**Zfp619 (Zinc finger protein 619) in Mus musculus**

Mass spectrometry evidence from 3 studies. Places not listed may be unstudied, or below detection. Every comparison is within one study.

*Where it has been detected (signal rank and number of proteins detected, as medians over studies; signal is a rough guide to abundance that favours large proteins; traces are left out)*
• spinal cord stem cell cultures  rank 3000 of 4900 (1 study)

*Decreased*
• Elp3 knockout vs control, both with 50 nM rapamycin, in mouse EPP2 pancreatic cancer cells with doxycycline-induced Cas9: 1.8x (n=5)
• 50 nM rapamycin (40 h) vs DMSO in Ctu1 knockout cells, in mouse EPP2 pancreatic cancer cells with doxycycline-induced Cas9: 1.7x (n=5)
• 50 nM rapamycin (40 h) vs DMSO in Elp3 knockout cells, in mouse EPP2 pancreatic cancer cells with doxycycline-induced Cas9: 1.7x (n=5)

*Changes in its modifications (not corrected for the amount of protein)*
• S313 phosphorylation (G3X9T2): insulin (100 nM, 10 min) vs no insulin, in control cells, in mouse 3T3-L1 adipocytes differentiated in culture: 4.1x higher (n=6)
• S313 phosphorylation (G3X9T2): insulin (100 nM, 10 min) vs no insulin, in TNF-treated cells, in mouse 3T3-L1 adipocytes differentiated in culture: 4.2x higher (n=4)
• S313 phosphorylation (G3X9T2): insulin (100 nM, 10 min) vs no insulin, in MPQ-treated cells, in mouse 3T3-L1 adipocytes differentiated in culture: 3.6x higher (n=4)
• S313 phosphorylation (G3X9T2): insulin (100 nM, 10 min) vs no insulin, in antimycin A-treated cells, in mouse 3T3-L1 adipocytes differentiated in culture: 2.1x higher (n=4); this study has 4 more such comparisons
• S315 phosphorylation (G3X9T2): dexamethasone vs untreated, both insulin-stimulated, in mouse 3T3-L1 adipocytes differentiated in culture: 2.9x lower (n=4)
• S315 phosphorylation (G3X9T2): dexamethasone vs untreated, both unstimulated, in mouse 3T3-L1 adipocytes differentiated in culture: 2.6x lower (n=4)
• S315 phosphorylation (G3X9T2): TNF vs untreated, both unstimulated, in mouse 3T3-L1 adipocytes differentiated in culture: 2.1x lower (n=4)